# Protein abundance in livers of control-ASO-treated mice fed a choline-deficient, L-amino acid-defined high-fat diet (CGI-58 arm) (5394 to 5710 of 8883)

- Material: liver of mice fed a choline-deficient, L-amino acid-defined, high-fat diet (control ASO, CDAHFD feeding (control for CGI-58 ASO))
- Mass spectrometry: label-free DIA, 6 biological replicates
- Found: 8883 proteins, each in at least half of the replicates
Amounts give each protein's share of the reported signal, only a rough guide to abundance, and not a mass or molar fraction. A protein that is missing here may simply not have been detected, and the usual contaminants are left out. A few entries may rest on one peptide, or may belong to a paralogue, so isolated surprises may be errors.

5394. Edem2 (ER degradation-enhancing alpha-mannosidase-like protein 2) [Q8BJT9]; 4.5 ppm
5395. Fastkd5 (FAST kinase domain-containing protein 5, mitochondrial) [Q7TMV3]; 4.4 ppm
5396. Mlh1 (DNA mismatch repair protein Mlh1) [Q9JK91]; 4.4 ppm
5397. Immp1l (Mitochondrial inner membrane protease subunit 1) [Q9CQU8]; 4.4 ppm
5398. Tmem168 (Transmembrane protein 168) [Q91VX9]; 4.4 ppm
5399. B3GNT2 (N-acetyllactosaminide beta-1,3-N-acetylglucosaminyltransferase 2) [Q9Z222]; 4.4 ppm
5400. Slc10a5 (Sodium/bile acid cotransporter 5) [Q5PT54]; 4.4 ppm
5401. Kiaa0513 (Uncharacterized protein KIAA0513) [Q8R0A7]; 4.4 ppm
5402. Irf5 (Interferon regulatory factor 5) [P56477]; 4.4 ppm
5403. Champ1 (Chromosome alignment-maintaining phosphoprotein 1) [Q8K327]; 4.4 ppm
5404. Znrf2 (E3 ubiquitin-protein ligase ZNRF2) [Q71FD5]; 4.4 ppm
5405. Gpatch8 (G patch domain-containing protein 8) [A2A6A1]; 4.4 ppm
5406. Polr2j (DNA-directed RNA polymerase II subunit RPB11) [O08740]; 4.4 ppm
5407. Exosc3 (Exosome complex component RRP40) [Q7TQK4]; 4.4 ppm
5408. Llph (Protein LLP homolog) [Q9D945]; 4.4 ppm
5409. Nol9 (Polynucleotide 5'-hydroxyl-kinase NOL9) [Q3TZX8]; 4.4 ppm
5410. Slc46a1 (Proton-coupled folate transporter) [Q6PEM8]; 4.4 ppm
5411. Utp20 (Small subunit processome component 20 homolog) [Q5XG71]; 4.4 ppm
5412. Sipa1 (Signal-induced proliferation-associated protein 1) [P46062]; 4.4 ppm
5413. Dyrk1a/Dyrk1b (Dual specificity tyrosine-phosphorylation-regulated kinase 1A) [Q61214]; 4.4 ppm
5414. Lsm14b (Protein LSM14 homolog B) [Q8CGC4]; 4.4 ppm
5415. Tasor (Protein TASOR) [Q69ZR9]; 4.4 ppm
5416. Ppp1r3b (Protein phosphatase 1 regulatory subunit 3B) [Q8C767]; 4.4 ppm
5417. Sparc (SPARC) [P07214]; 4.4 ppm
5418. Qtrt2 (Queuine tRNA-ribosyltransferase accessory subunit 2) [B8ZXI1]; 4.4 ppm
5419. Pold1 (DNA polymerase delta catalytic subunit) [P52431]; 4.4 ppm
5420. Snx30 (Sorting nexin-30) [Q8CE50]; 4.4 ppm
5421. Cnot8 (CCR4-NOT transcription complex subunit 8) [Q9D8X5]; 4.4 ppm
5422. Tmem209 (Transmembrane protein 209) [Q8BRG8]; 4.4 ppm
5423. Rrp7a (Ribosomal RNA-processing protein 7 homolog A) [Q9D1C9]; 4.4 ppm
5424. Sh3bp1 (SH3 domain-binding protein 1) [P55194]; 4.4 ppm
5425. Szrd1 (SUZ RNA-binding domain-containing) [Q6NXN1]; 4.4 ppm
5426. Herc1 (HECT and RLD domain containing E3 ubiquitin protein ligase family member 1) [E9PZP8]; 4.4 ppm
5427. Dennd2d (DENN domain-containing protein 2D) [Q91VV4]; 4.4 ppm
5428. Adar (Double-stranded RNA-specific adenosine deaminase) [Q99MU3]; 4.4 ppm
5429. Rnaseh2c (Ribonuclease H2 subunit C) [Q9CQ18]; 4.4 ppm
5430. Phospho1 (Phosphoethanolamine/phosphocholine phosphatase) [Q8R2H9]; 4.4 ppm
5431. Ubxn6 (UBX domain-containing protein 6) [Q99PL6]; 4.4 ppm
5432. Wdfy3 (WD repeat and FYVE domain-containing protein 3) [Q6VNB8]; 4.4 ppm
5433. Anapc2 (Anaphase-promoting complex subunit 2) [Q8BZQ7]; 4.3 ppm
5434. Rnaseh2a (Ribonuclease H2 subunit A) [Q9CWY8]; 4.3 ppm
5435. Dmap1 (DNA methyltransferase 1-associated protein 1) [Q9JI44]; 4.3 ppm
5436. Cavin3 (Caveolae-associated protein 3) [Q91VJ2]; 4.3 ppm
5437. Borcs6 (BLOC-1-related complex subunit 6) [Q9D6W8]; 4.3 ppm
5438. Mrpl23 (Large ribosomal subunit protein uL23m) [O35972]; 4.3 ppm
5439. Abcc9 (ATP-binding cassette sub-family C member 9) [P70170]; 4.3 ppm
5440. Rc3h1 (Roquin-1) [Q4VGL6]; 4.3 ppm
5441. Ngdn (Neuroguidin) [Q9DB96]; 4.3 ppm
5442. Eef1akmt1 (EEF1A lysine methyltransferase 1) [Q9CY45]; 4.3 ppm
5443. Grcc10 (Protein C10) [O35127]; 4.3 ppm
5444. Add2 (Beta-adducin) [Q9QYB8]; 4.3 ppm
5445. Tspo (Translocator protein) [P50637]; 4.3 ppm
5446. Senp3 (Sentrin-specific protease 3) [Q9EP97]; 4.3 ppm
5447. Mblac2 (Acyl-coenzyme A thioesterase MBLAC2) [Q8BL86]; 4.3 ppm
5448. Cbl (E3 ubiquitin-protein ligase CBL) [P22682]; 4.3 ppm
5449. Lcp2 (Lymphocyte cytosolic protein 2) [Q60787]; 4.3 ppm
5450. Synpo (Synaptopodin) [Q8CC35]; 4.3 ppm
5451. Mtx3 (Metaxin) [D3YTP3]; 4.3 ppm
5452. Wdfy4 (WD repeat- and FYVE domain-containing protein 4) [E9Q2M9]; 4.3 ppm
5453. Mtfmt (Methionyl-tRNA formyltransferase, mitochondrial) [Q9D799]; 4.3 ppm
5454. Coa5 (Cytochrome c oxidase assembly factor 5) [Q99M07]; 4.3 ppm
5455. Fgd6 (FYVE, RhoGEF and PH domain-containing protein 6) [Q69ZL1]; 4.3 ppm
5456. Chchd5 (Coiled-coil-helix-coiled-coil-helix domain-containing protein 5) [Q9CQP3]; 4.3 ppm
5457. Tmem220 (Transmembrane protein 220) [Q8BP07]; 4.3 ppm
5458. Cfp (Properdin) [P11680]; 4.3 ppm
5459. Cd180 (CD180 antigen) [Q62192]; 4.3 ppm
5460. Tmem219 (Insulin-like growth factor-binding protein 3 receptor) [Q9D123]; 4.3 ppm
5461. Ighv5-17 (Ig heavy chain V region 5-84) [P18525]; 4.3 ppm
5462. Dbn1 (Drebrin) [Q9QXS6]; 4.3 ppm
5463. Vps54 (Vacuolar protein sorting-associated protein 54) [Q5SPW0]; 4.3 ppm
5464. Xrcc1 (DNA repair protein XRCC1) [Q60596]; 4.3 ppm
5465. Rrp12 (RRP12-like protein) [Q6P5B0]; 4.3 ppm
5466. Dst (Dystonin) [Q91ZU6]; 4.3 ppm
5467. Snrk (SNF-related serine/threonine-protein kinase) [Q8VDU5]; 4.3 ppm
5468. Polr1a (DNA-directed RNA polymerase I subunit RPA1) [O35134]; 4.3 ppm
5469. Ces1h (Carboxylic ester hydrolase) [D3Z298]; 4.3 ppm
5470. Dhx37 (DEAH (Asp-Glu-Ala-His) box polypeptide 37) [Q6NZL1]; 4.3 ppm
5471. Tmem186 (Transmembrane protein 186) [Q9CR76]; 4.3 ppm
5472. Mpzl2 (Myelin protein zero-like protein 2) [O70255]; 4.3 ppm
5473. Mmp9 (Matrix metalloproteinase-9) [P41245]; 4.3 ppm
5474. Stard13 (StAR-related lipid transfer protein 13) [Q923Q2]; 4.3 ppm
5475. Dalrd3 (DALR anticodon-binding domain-containing protein 3) [Q6PJN8]; 4.3 ppm
5476. Med1 (Mediator of RNA polymerase II transcription subunit 1) [Q925J9]; 4.3 ppm
5477. Mycbp2 (E3 ubiquitin-protein ligase MYCBP2) [Q7TPH6]; 4.3 ppm
5478. Septin6 (Septin-6) [Q9R1T4]; 4.3 ppm
5479. Taok1 (Serine/threonine-protein kinase TAO1) [Q5F2E8]; 4.3 ppm
5480. Mtmr2 (Phosphatidylinositol-3,5-bisphosphate 3-phosphatase MTMR2) [Q9Z2D1]; 4.3 ppm
5481. Impact (Protein IMPACT) [O55091]; 4.2 ppm
5482. Trit1 (tRNA dimethylallyltransferase) [Q80UN9]; 4.2 ppm
5483. Tsr3 (18S rRNA aminocarboxypropyltransferase) [Q5HZH2]; 4.2 ppm
5484. Ddx20 (Probable ATP-dependent RNA helicase DDX20) [Q9JJY4]; 4.2 ppm
5485. Pex2 (Peroxisome biogenesis factor 2) [P55098]; 4.2 ppm
5486. Nop14 (Nucleolar protein 14) [Q8R3N1]; 4.2 ppm
5487. Cmss1 (Protein CMSS1) [Q9CZT6]; 4.2 ppm
5488. Marco (Macrophage receptor MARCO) [Q60754]; 4.2 ppm
5489. Nme7 (Nucleoside diphosphate kinase homolog 7) [Q9QXL8]; 4.2 ppm
5490. Ldb1 (LIM domain-binding protein 1) [P70662]; 4.2 ppm
5491. Sdhaf2 (Succinate dehydrogenase assembly factor 2, mitochondrial) [Q8C6I2]; 4.2 ppm
5492. Tmem63b (Mechanosensitive cation channel TMEM63B) [Q3TWI9]; 4.2 ppm
5493. Trim32 (E3 ubiquitin-protein ligase TRIM32) [Q8CH72]; 4.2 ppm
5494. Rasal2 (RAS protein activator like 2) [E9PW37]; 4.2 ppm
5495. Syt1/Syt2 (Synaptotagmin-1) [P46096]; 4.2 ppm
5496. Pop5 (Ribonuclease P/MRP protein subunit POP5) [Q9DB28]; 4.2 ppm
5497. Helb (DNA helicase B) [Q6NVF4]; 4.2 ppm
5498. Timm10 (Mitochondrial import inner membrane translocase subunit Tim10) [P62073]; 4.2 ppm
5499. Dus2 (tRNA-dihydrouridine(20) synthase [NAD(P)+]-like) [Q9D7B1]; 4.2 ppm
5500. Wdr89 (WD repeat-containing protein 89) [Q9D0R9]; 4.2 ppm
5501. Ythdc1 (YTH domain-containing protein 1) [E9Q5K9]; 4.2 ppm
5502. Ncf1 (Neutrophil cytosol factor 1) [Q09014]; 4.2 ppm
5503. Tp53bp2 (Apoptosis-stimulating of p53 protein 2) [Q8CG79]; 4.2 ppm
5504. Tnfaip8l2 (Tumor necrosis factor alpha-induced protein 8-like protein 2) [Q9D8Y7]; 4.2 ppm
5505. Prorp (Mitochondrial ribonuclease P catalytic subunit) [Q8JZY4]; 4.2 ppm
5506. Naa20 (N-alpha-acetyltransferase 20) [P61600]; 4.2 ppm
5507. Rfc3 (Replication factor C subunit 3) [Q8R323]; 4.2 ppm
5508. Srpk2 (SRSF protein kinase 2) [O54781]; 4.2 ppm
5509. Kptn (KICSTOR complex protein kaptin) [Q8VCX6]; 4.2 ppm
5510. Acyp2 (Acylphosphatase-2) [P56375]; 4.2 ppm
5511. Mnat1 (CDK-activating kinase assembly factor MAT1) [P51949]; 4.2 ppm
5512. Kalrn (Kalirin) [A2CG49]; 4.2 ppm
5513. Pfkfb2 (6-phosphofructo-2-kinase/fructose-2,6-bisphosphatase 2) [P70265]; 4.2 ppm
5514. Lrsam1 (E3 ubiquitin-protein ligase LRSAM1) [Q80ZI6]; 4.2 ppm
5515. Aga (N(4)-(beta-N-acetylglucosaminyl)-L-asparaginase) [Q64191]; 4.2 ppm
5516. Vipas39 (Spermatogenesis-defective protein 39 homolog) [Q8BGQ1]; 4.2 ppm
5517. Dcun1d5 (DCN1-like protein 5) [Q9CXV9]; 4.2 ppm
5518. Adipoq (Adiponectin) [Q60994]; 4.2 ppm
5519. Pnp2 (Purine nucleoside phosphorylase) [Q9D8C9]; 4.2 ppm
5520. Mre11 (Double-strand break repair protein MRE11) [Q61216]; 4.2 ppm
5521. Ercc3 (General transcription and DNA repair factor IIH helicase/translocase subunit XPB) [P49135]; 4.2 ppm
5522. Usp18 (Ubl carboxyl-terminal hydrolase 18) [Q9WTV6]; 4.2 ppm
5523. Nagpa (N-acetylglucosamine-1-phosphodiester alpha-N-acetylglucosaminidase) [Q8BJ48]; 4.2 ppm
5524. Rbck1 (RanBP-type and C3HC4-type zinc finger-containing protein 1) [Q9WUB0]; 4.2 ppm
5525. Vps53 (Vacuolar protein sorting-associated protein 53 homolog) [Q8CCB4]; 4.2 ppm
5526. Rfc1 (Replication factor C subunit 1) [P35601]; 4.2 ppm
5527. D2hgdh (D-2-hydroxyglutarate dehydrogenase, mitochondrial) [Q8CIM3]; 4.2 ppm
5528. Tpst2 (Protein-tyrosine sulfotransferase 2) [O88856]; 4.2 ppm
5529. Cox6c (Cytochrome c oxidase subunit 6C) [Q9CPQ1]; 4.1 ppm
5530. Dmxl1 (DmX-like protein 1) [Q6PNC0]; 4.1 ppm
5531. Cdc37l1 (Hsp90 co-chaperone Cdc37-like 1) [Q9CZP7]; 4.1 ppm
5532. Elof1 (Transcription elongation factor 1 homolog) [P60003]; 4.1 ppm
5533. Itfg2 (KICSTOR complex protein ITFG2) [Q91WI7]; 4.1 ppm
5534. Rpl7l1 (Large ribosomal subunit protein uL30-like 1) [Q9D8M4]; 4.1 ppm
5535. Ankmy2 (Ankyrin repeat and MYND domain-containing protein 2) [Q3TPE9]; 4.1 ppm
5536. Trnau1ap (tRNA selenocysteine 1-associated protein 1) [Q80VC6]; 4.1 ppm
5537. Flnc (Filamin-C) [Q8VHX6]; 4.1 ppm
5538. Nop53 (Ribosome biogenesis protein NOP53) [Q8BK35]; 4.1 ppm
5539. Cd63 (CD63 antigen) [P41731]; 4.1 ppm
5540. Tmf1 (TATA element modulatory factor) [B9EKI3]; 4.1 ppm
5541. Mepce (7SK snRNA methylphosphate capping enzyme) [Q8K3A9]; 4.1 ppm
5542. Idua (Alpha-L-iduronidase) [P48441]; 4.1 ppm
5543. Slc12a2 (Solute carrier family 12 member 2) [P55012]; 4.1 ppm
5544. Hectd4 (HECT domain E3 ubiquitin protein ligase 4) [E9Q2E4]; 4.1 ppm
5545. Atl1 (Atlastin-1) [Q8BH66]; 4.1 ppm
5546. Dip2a (Disco-interacting protein 2 homolog A) [Q8BWT5]; 4.1 ppm
5547. Herc6 (E3 ISG15--protein ligase Herc6) [F2Z461]; 4.1 ppm
5548. Nvl (Nuclear valosin-containing protein-like) [Q9DBY8]; 4.1 ppm
5549. Zmynd8 (Zinc finger, MYND-type containing 8) [A2A484]; 4.1 ppm
5550. Mtmr9 (Myotubularin-related protein 9) [Q9Z2D0]; 4.1 ppm
5551. Vamp5 (Vesicle-associated membrane protein 5) [Q9Z2P8]; 4.1 ppm
5552. Rbms2 (RNA-binding motif, single-stranded-interacting protein 2) [Q8VC70]; 4.1 ppm
5553. Zfp384 (Zinc finger protein 384) [E9Q1A5]; 4.1 ppm
5554. Bloc1s6 (Biogenesis of lysosome-related organelles complex 1 subunit 6) [Q9R0C0]; 4.1 ppm
5555. Rel (Proto-oncogene c-Rel) [P15307]; 4.1 ppm
5556. Clcn3 (H(+)/Cl(-) exchange transporter 3) [P51791]; 4.1 ppm
5557. Cgrrf1 (Cell growth regulator with RING finger domain protein 1) [Q8BMJ7]; 4.1 ppm
5558. Vps37a (Vacuolar protein sorting-associated protein 37A) [Q8CHS8]; 4.1 ppm
5559. Smg1 (Serine/threonine-protein kinase SMG1) [Q8BKX6]; 4.1 ppm
5560. Ahcyl2 (Putative adenosylhomocysteinase 3) [Q68FL4]; 4.1 ppm
5561. Zc3hc1 (Zinc finger C3HC-type protein 1) [Q80YV2]; 4.1 ppm
5562. Polr3f (DNA-directed RNA polymerase III subunit RPC6) [Q921X6]; 4.1 ppm
5563. Cmc1 (COX assembly mitochondrial protein homolog) [Q9CPZ8]; 4.1 ppm
5564. Rnf128 (E3 ubiquitin-protein ligase RNF128) [Q9D304]; 4.1 ppm
5565. Slc25a44 (Solute carrier family 25 member 44) [Q8BGF9]; 4.1 ppm
5566. Znf148 (Zinc finger protein 148) [Q61624]; 4.1 ppm
5567. Antkmt (Adenine nucleotide translocase lysine N-methyltransferase) [Q501J2]; 4.1 ppm
5568. Sgcd (Delta-sarcoglycan) [P82347]; 4.1 ppm
5569. Smcr8 (Guanine nucleotide exchange protein SMCR8) [Q3UMB5]; 4.1 ppm
5570. Dennd1a (DENN domain-containing protein 1A) [Q8K382]; 4.1 ppm
5571. Arhgef11 (Rho guanine nucleotide exchange factor (GEF) 11) [Q68FM7]; 4.1 ppm
5572. Qsox2 (Sulfhydryl oxidase 2) [Q3TMX7]; 4.1 ppm
5573. Smc2 (Structural maintenance of chromosomes protein 2) [Q8CG48]; 4.1 ppm
5574. Gpalpp1 (GPALPP motifs-containing protein 1) [Q69ZC8]; 4.1 ppm
5575. Zfyve21 (Zinc finger FYVE domain-containing protein 21) [Q8VCM3]; 4.1 ppm
5576. Irak4 (Interleukin-1 receptor-associated kinase 4) [Q8R4K2]; 4.1 ppm
5577. Lage3 (EKC/KEOPS complex subunit Lage3) [Q9CR70]; 4 ppm
5578. Stk38l (Serine/threonine-protein kinase 38-like) [Q7TSE6]; 4 ppm
5579. Aldh18a1 (Delta-1-pyrroline-5-carboxylate synthase) [Q9Z110]; 4 ppm
5580. Cuta (Protein CutA) [Q9CQ89]; 4 ppm
5581. Tmem104 (Transmembrane protein 104) [Q3TB48]; 4 ppm
5582. Grk6 (G protein-coupled receptor kinase 6) [O70293]; 4 ppm
5583. Alg1 (Chitobiosyldiphosphodolichol beta-mannosyltransferase) [Q921Q3]; 4 ppm
5584. Sun1 (SUN domain-containing protein 1) [Q9D666]; 4 ppm
5585. Dennd6a (Protein DENND6A) [Q8BH65]; 4 ppm
5586. Saal1 (Protein SAAL1) [Q9D2C2]; 4 ppm
5587. Gnpda2 (Glucosamine-6-phosphate deaminase 2) [Q9CRC9]; 4 ppm
5588. Usf2 (Upstream stimulatory factor 2) [Q64705]; 4 ppm
5589. Ccnt1 (Cyclin-T1) [Q9QWV9]; 4 ppm
5590. Mief1 (Mitochondrial dynamics protein MID51) [Q8BGV8]; 4 ppm
5591. Riok1 (Serine/threonine-protein kinase RIO1) [Q922Q2]; 4 ppm
5592. Patj (InaD-like protein) [Q63ZW7]; 4 ppm
5593. Sh3kbp1 (SH3 domain-containing kinase-binding protein 1) [Q8R550]; 4 ppm
5594. Trmt11 (tRNA (guanine(10)-N(2))-methyltransferase TRMT11) [Q9CWH5]; 4 ppm
5595. Rbm33 (RNA-binding protein 33) [Q9CXK9]; 4 ppm
5596. Trpc4ap (Short transient receptor potential channel 4-associated protein) [Q9JLV2]; 4 ppm
5597. Islr (Immunoglobulin superfamily containing leucine-rich repeat protein) [Q6GU68]; 4 ppm
5598. Them6 (Protein THEM6) [Q80ZW2]; 4 ppm
5599. Tor2a (Torsin-2A) [Q8R1J9]; 4 ppm
5600. Polr1d (DNA-directed RNA polymerases I and III subunit RPAC2) [P97304]; 4 ppm
5601. Lipc (Hepatic triacylglycerol lipase) [P27656]; 4 ppm
5602. Trmt61a (tRNA (adenine(58)-N(1))-methyltransferase catalytic subunit TRMT61A) [Q80XC2]; 4 ppm
5603. Mknk1 (MAP kinase-interacting serine/threonine-protein kinase 1) [O08605]; 4 ppm
5604. Alg14 (UDP-N-acetylglucosamine transferase subunit ALG14) [Q9D081]; 4 ppm
5605. Fpgs (Folylpolyglutamate synthase, mitochondrial) [P48760]; 4 ppm
5606. Map1lc3a (Microtubule-associated protein 1 light chain 3 alpha) [Q91VR7]; 4 ppm
5607. Cyp4f16 (Cytochrome P450 CYP4F16) [Q99N17]; 4 ppm
5608. Airim (AFG2-interacting ribosome maturation factor) [Q499E6]; 4 ppm
5609. Wdr24 (GATOR2 complex protein WDR24) [Q8CFJ9]; 4 ppm
5610. Tifa (TRAF-interacting protein with FHA domain-containing protein A) [Q793I8]; 4 ppm
5611. Drosha (Ribonuclease 3) [Q5HZJ0]; 4 ppm
5612. Gpr39 (G-protein coupled receptor 39) [Q5U431]; 4 ppm
5613. Tpd52l1 (Tumor protein D53) [O54818]; 4 ppm
5614. Ric1 (Guanine nucleotide exchange factor subunit RIC1) [Q69ZJ7]; 4 ppm
5615. Msh2 (DNA mismatch repair protein Msh2) [P43247]; 4 ppm
5616. Eri3 (ERI1 exoribonuclease 3) [Q8C460]; 4 ppm
5617. Rbm6 (RNA binding motif protein 6) [S4R1W5]; 4 ppm
5618. Pikfyve (1-phosphatidylinositol 3-phosphate 5-kinase) [Q9Z1T6]; 4 ppm
5619. Bin3 (Bridging integrator 3) [Q9JI08]; 4 ppm
5620. Grtp1 (Growth hormone-regulated TBC protein 1) [Q9D3N8]; 4 ppm
5621. Zfp871 (Zinc finger protein 871) [G5E905]; 4 ppm
5622. Mbd3 (Methyl-CpG-binding domain protein 3) [Q9Z2D8]; 4 ppm
5623. Ubxn8 (UBX domain-containing protein 8) [Q9QZ49]; 4 ppm
5624. Glipr2 (Golgi-associated plant pathogenesis-related protein 1) [Q9CYL5]; 4 ppm
5625. Arhgap25 (Rho GTPase-activating protein 25) [Q8BYW1]; 4 ppm
5626. Abhd17a (Alpha/beta hydrolase domain-containing protein 17A) [Q99JW1]; 4 ppm
5627. Igkv1-135 (Immunoglobulin kappa variable 1-135) [A0A0B4J1H7]; 3.9 ppm
5628. Nol11 (Nucleolar protein 11) [Q8BJW5]; 3.9 ppm
5629. Plscr1 (Phospholipid scramblase 1) [Q9JJ00]; 3.9 ppm
5630. Mcl1 (Induced myeloid leukemia cell differentiation protein Mcl-1 homolog) [P97287]; 3.9 ppm
5631. Il18 (Interleukin-18) [P70380]; 3.9 ppm
5632. Anapc1 (Anaphase-promoting complex subunit 1) [P53995]; 3.9 ppm
5633. Evi2b (Protein EVI2B) [Q8VD58]; 3.9 ppm
5634. Rpp38 (Ribonuclease P protein subunit p38) [Q80UU2]; 3.9 ppm
5635. Eloa (Elongin-A) [Q8CB77]; 3.9 ppm
5636. Tbk1 (Serine/threonine-protein kinase TBK1) [Q9WUN2]; 3.9 ppm
5637. Tmem119 (Transmembrane protein 119) [Q8R138]; 3.9 ppm
5638. Palm (Paralemmin-1) [Q9Z0P4]; 3.9 ppm
5639. Stx16 (Syntaxin-16) [Q8BVI5]; 3.9 ppm
5640. Dapk2 (Death-associated protein kinase 2) [Q8VDF3]; 3.9 ppm
5641. Pcf11 (Pre-mRNA cleavage complex 2 protein Pcf11) [G3X9Z4]; 3.9 ppm
5642. Nipbl (Nipped-B-like protein) [Q6KCD5]; 3.9 ppm
5643. Mrpl42 (Large ribosomal subunit protein mL42) [Q9CPV3]; 3.9 ppm
5644. Ubqln4 (Ubiquilin-4) [Q99NB8]; 3.9 ppm
5645. Vps39 (Vam6/Vps39-like protein) [Q8R5L3]; 3.9 ppm
5646. Igkv5-48 (Immunoglobulin kappa variable 5-48) [P01642]; 3.9 ppm
5647. Bnip2 (BCL2/adenovirus E1B 19 kDa protein-interacting protein 2) [O54940]; 3.9 ppm
5648. Trub1 (Pseudouridylate synthase TRUB1) [Q8C0D0]; 3.9 ppm
5649. Tcn2 (Transcobalamin-2) [O88968]; 3.9 ppm
5650. Nr2f6 (Nuclear receptor subfamily 2 group F member 6) [P43136]; 3.9 ppm
5651. Celf2 (CUGBP Elav-like family member 2) [Q9Z0H4]; 3.9 ppm
5652. Tgfbrap1 (Transforming growth factor-beta receptor-associated protein 1) [Q3UR70]; 3.9 ppm
5653. Nelfe (Negative elongation factor E) [P19426]; 3.9 ppm
5654. Klhdc10 (Kelch domain-containing protein 10) [Q6PAR0]; 3.9 ppm
5655. Plxnc1 (Plexin-C1) [Q9QZC2]; 3.9 ppm
5656. Fbxw9 (F-box and WD-40 domain protein 9) [F8VPX2]; 3.9 ppm
5657. Paxx (Protein PAXX) [Q8K0Y7]; 3.9 ppm
5658. Uevld (Ubiquitin-conjugating enzyme E2 variant 3) [Q3U1V6]; 3.9 ppm
5659. Mfge8 (Lactadherin) [P21956]; 3.9 ppm
5660. Arhgef40 (Rho guanine nucleotide exchange factor 40) [Q3UPH7]; 3.9 ppm
5661. Mrpl35 (Large ribosomal subunit protein bL35m) [Q9CQL6]; 3.9 ppm
5662. Psmg4 (Proteasome assembly chaperone 4) [P0C7N9]; 3.9 ppm
5663. Dop1b (Protein DOP1B) [Q3UHQ6]; 3.9 ppm
5664. Clec1a (C-type lectin domain family 1 member A) [Q8BWY2]; 3.9 ppm
5665. Glce (D-glucuronyl C5-epimerase) [Q9EPS3]; 3.9 ppm
5666. Casc3 (Protein CASC3) [Q8K3W3]; 3.9 ppm
5667. Hat1 (Histone acetyltransferase type B catalytic subunit) [Q8BY71]; 3.9 ppm
5668. Arap3 (Arf-GAP with Rho-GAP domain, ANK repeat and PH domain-containing protein 3) [Q8R5G7]; 3.9 ppm
5669. Cav1 (Caveolin-1) [P49817]; 3.9 ppm
5670. Stxbp6 (Syntaxin-binding protein 6) [Q8R3T5]; 3.9 ppm
5671. Pdf (Peptide deformylase, mitochondrial) [S4R2K0]; 3.9 ppm
5672. Zftraf1 (Zinc finger TRAF-type-containing protein 1) [P0DW87]; 3.9 ppm
5673. Ap5m1 (AP-5 complex subunit mu-1) [Q8BJ63]; 3.9 ppm
5674. Tuba8/Tuba3a (Tubulin alpha-8 chain) [Q9JJZ2]; 3.8 ppm
5675. Ahr (Aryl hydrocarbon receptor) [P30561]; 3.8 ppm
5676. Gtf3c5 (General transcription factor 3C polypeptide 5) [Q8R2T8]; 3.8 ppm
5677. Crtc2 (CREB-regulated transcription coactivator 2) [Q3U182]; 3.8 ppm
5678. Pgs1 (CDP-diacylglycerol--glycerol-3-phosphate 3-phosphatidyltransferase, mitochondrial) [Q8BHF7]; 3.8 ppm
5679. Adipor2 (Adiponectin receptor protein 2) [Q8BQS5]; 3.8 ppm
5680. Tmem63a (Mechanosensitive cation channel TMEM63A) [Q91YT8]; 3.8 ppm
5681. Tet1 (Methylcytosine dioxygenase TET1) [Q3URK3]; 3.8 ppm
5682. Rcc1l (RCC1-like G exchanging factor-like protein) [Q9CYF5]; 3.8 ppm
5683. Nifk (MKI67 FHA domain-interacting nucleolar phosphoprotein) [Q91VE6]; 3.8 ppm
5684. Asap1 (Arf-GAP with SH3 domain, ANK repeat and PH domain-containing protein 1) [Q9QWY8]; 3.8 ppm
5685. Golph3l (Golgi phosphoprotein 3-like) [Q8R088]; 3.8 ppm
5686. Pacs2 (Phosphofurin acidic cluster sorting protein 2) [Q3V3Q7]; 3.8 ppm
5687. Pom121 (Nuclear envelope pore membrane protein POM 121) [Q8K3Z9]; 3.8 ppm
5688. Tmem126b (Complex I assembly factor TMEM126B, mitochondrial) [Q9D1R1]; 3.8 ppm
5689. Sh3pxd2a (SH3 and PX domain-containing protein 2A) [O89032]; 3.8 ppm
5690. Ppm1l (Protein phosphatase 1L) [Q8BHN0]; 3.8 ppm
5691. Hpse (Heparanase) [Q6YGZ1]; 3.8 ppm
5692. Procr (Endothelial protein C receptor) [Q64695]; 3.8 ppm
5693. Aagab (Alpha- and gamma-adaptin-binding protein p34) [Q8R2R3]; 3.8 ppm
5694. Dnmt1 (DNA (cytosine-5)-methyltransferase 1) [P13864]; 3.8 ppm
5695. Myo5b (Unconventional myosin-Vb) [P21271]; 3.8 ppm
5696. P4ha2 (Prolyl 4-hydroxylase subunit alpha-2) [Q60716]; 3.8 ppm
5697. Rsad2 (S-adenosylmethionine-dependent nucleotide dehydratase RSAD2) [Q8CBB9]; 3.8 ppm
5698. Anapc4 (Anaphase-promoting complex subunit 4) [Q91W96]; 3.8 ppm
5699. Ergic2 (Endoplasmic reticulum-Golgi intermediate compartment protein 2) [Q9CR89]; 3.8 ppm
5700. Eral1 (GTPase Era, mitochondrial) [Q9CZU4]; 3.8 ppm
5701. Yod1 (Ubiquitin thioesterase OTU1) [Q8CB27]; 3.8 ppm
5702. Fbxw11 (F-box/WD repeat-containing protein 11) [Q5SRY7]; 3.8 ppm
5703. Kdm3b (Lysine-specific demethylase 3B) [Q6ZPY7]; 3.8 ppm
5704. Alox12 (Polyunsaturated fatty acid lipoxygenase ALOX12) [P39655]; 3.8 ppm
5705. Nt5c3b (7-methylguanosine phosphate-specific 5'-nucleotidase) [Q3UFY7]; 3.8 ppm
5706. Rbm19 (Probable RNA-binding protein 19) [Q8R3C6]; 3.8 ppm
5707. Klhl22 (Kelch-like protein 22) [Q99JN2]; 3.8 ppm
5708. Tspan14 (Tetraspanin-14) [Q8QZY6]; 3.8 ppm
5709. Riok2 (Serine/threonine-protein kinase RIO2) [Q9CQS5]; 3.8 ppm
5710. Rpp40 (Ribonuclease P protein subunit p40) [Q8R1F9]; 3.8 ppm